Title: Glycine max LOC100776647 (Subtilisin-like protease)

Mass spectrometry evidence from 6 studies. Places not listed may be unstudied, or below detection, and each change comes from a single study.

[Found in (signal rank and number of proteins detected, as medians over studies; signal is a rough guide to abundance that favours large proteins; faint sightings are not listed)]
  root — no. 280 of 5500 (1 study)
  radicle — no. 290 of 3100 (1 study)
  seed — no. 1300 of 3500 (1 study)
  leaf — no. 1600 of 4500 (2 studies, 1300 to 1900)
  alternative protein food — no. 2200 of 4300 (1 study)